# Liver acyl-CoAs in Sirt5 knockout versus wild-type mice

Liver acyl-CoAs and 5-methyltetrahydrofolate from Sirt5 knockout and wild-type mice on a 129 background, fed chow, were measured by reversed-phase LC-MS. SIRT5 is a mitochondrial sirtuin that removes succinyl and other acidic acyl groups from lysines. Loss of SIRT5 raises succinylation of enzymes in fatty acid oxidation and amino acid metabolism.

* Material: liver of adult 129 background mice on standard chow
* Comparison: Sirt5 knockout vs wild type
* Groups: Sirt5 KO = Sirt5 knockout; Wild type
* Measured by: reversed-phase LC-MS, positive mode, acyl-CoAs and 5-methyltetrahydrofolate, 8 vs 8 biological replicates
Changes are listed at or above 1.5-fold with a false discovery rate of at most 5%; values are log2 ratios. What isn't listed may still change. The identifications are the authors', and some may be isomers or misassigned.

Of 9 compounds tested, 2 were higher and none lower in “Sirt5 KO” than in “Wild type”.

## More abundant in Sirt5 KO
metabolite	log2 fold change	q
Hexanoyl-CoA	+1.0	0.008
Isobutyryl-CoA or Butyryl-CoA	+0.8	0.008

Hexanoyl-CoA and the butyryl/isobutyryl-CoA signal are higher in the knockout, consistent with slower processing of short- and medium-chain intermediates of mitochondrial beta-oxidation. Butyryl-CoA and isobutyryl-CoA, which comes from valine breakdown, cannot be told apart here. Only a small panel was measured.